Small-molecule content of human PC3 prostate cancer cells by GC-MS

PC3 is a widely used androgen-independent human prostate cancer cell line derived from a bone metastasis. These are the control PC3 cells from a study that used CRISPR/Cas9 to knock out CENPF, a large kinetochore and nuclear-matrix protein involved in mitosis. Polar and lipophilic small molecules were extracted with cold acetonitrile, isopropanol and water, then methoximated and trimethylsilylated for gas chromatography–time-of-flight mass spectrometry.

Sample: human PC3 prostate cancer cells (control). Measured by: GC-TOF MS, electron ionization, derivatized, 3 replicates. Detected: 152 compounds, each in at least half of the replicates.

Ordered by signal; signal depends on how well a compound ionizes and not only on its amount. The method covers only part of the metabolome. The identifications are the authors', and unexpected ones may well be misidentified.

Cholesterol; myo-Inositol; Pyroglutamic acid; Tyrosine; Glutamine; Stearic acid; Aspartic acid; Phosphate; AMP; Citric acid.
Phenylalanine; Threonine; Alanine; Pyrophosphate; Glycine; Palmitic acid; Lysine; Tryptophan; 4-Aminobutyric acid; Putrescine.
Isoleucine; Glycerol; Valine; Hexitol; Proline; Cysteinylglycine; Glycerol 3-phosphate; beta-Alanine; Leucine; Histidine.
Methionine; Cysteine; Ethanolamine; Creatinine; Malic acid; UDP-N-acetylglucosamine; Aminomalonic acid; 5-Aminovaleric acid; Lactic acid; Serine.
N-Acetylaspartic acid; Fumaric acid; Phosphoethanolamine; UDP-glucuronic acid; Arachidonic acid; UMP; Ornithine; Pantothenic acid; Adenine; MG 18:1.
Glucose 1-phosphate; Erythritol; Sphingosine; 3-Phosphoglyceric acid; Nicotinamide; Chimyl alcohol; Spermidine; Hexose 6-phosphate; Glucose; Ribitol.
Myristic acid; Sorbitol; MG 16:0; Lyxitol; Urea; Benzoic acid; Fructose; Asparagine; Isothreonic acid; Spermine.
Inositol 4-phosphate; Heptadecanoic acid; 2,5-Dihydroxypyrazine; Pentadecanoic acid; Succinic acid; Arachidic acid; 4-Hydroxybutyric acid; 5'-Methylthioadenosine; Dihydrocholesterol; 2-Aminoadipic acid.
Pelargonic acid; Fucose; Zymosterol; Isocitric acid; Glucose 6-phosphate; Adenosine; alpha-Tocopherol; Batyl alcohol; Ribose 5-phosphate; Methionine sulfoxide.
Oleic acid; Docosahexaenoic acid; Behenic acid; Pyruvic acid; Inosine; Uracil; Hexuronic acid; 4-Hydroxyphenyllactic acid; Palmitoleic acid; N-Carbamoylaspartic acid.
2-Oxoglutaric acid; Glycerol 3-galactoside; Lignoceric acid; Galactinol; 2-Pyrrolidinone; Fructose 6-phosphate; CMP; 1-Hexadecanol; Glucoheptulose; 5-Methoxytryptamine.
Taurine; N-Acetylglutamic acid; Fructose 1-phosphate; Maltose; 2-Hydroxyglutaric acid; Guanidinosuccinic acid; Threitol; Gluconic acid; Gentiobiose; Glycerol 2-phosphate.
MG 18:0; Ribose; Ribulose 5-phosphate; 3-Aminoisobutyric acid; Orotic acid; Aconitic acid; Xylose; Mannose; Glycyl-Tyrosine; Inosine monophosphate.
N-Acetylputrescine; Octadecanol; 1,5-Anhydroglucitol; Phosphoenolpyruvic acid; Guanine; Phosphoserine; Linoleic acid; Fructose 1,6-bisphosphate; 1,2-Anhydro-myo-inositol; Xylulose.
3-Hydroxy-3-methylglutaric acid; Capric acid; Pyridoxal 5'-phosphate; Gluconic acid lactone; 3-Hydroxymyristic acid; Glyceric acid; Mannose 6-phosphate; Uridine; Gondoic acid; Maltotriose.
Sophorose; Lactamide.

Cholesterol and myo-inositol lead the list, followed by a broad set of free amino acids, phosphate, AMP and citric acid, which fits membrane sterol content and active central carbon and amino acid metabolism in a growing cancer line. Pyroglutamic acid ranks high, but in this method it forms partly by cyclization of glutamine and glutamate during derivatization. Signal in this type of analysis depends on how well each compound derivatizes and ionizes, so order reflects detector response as much as actual amount. The three replicates are cultures of a single cell line.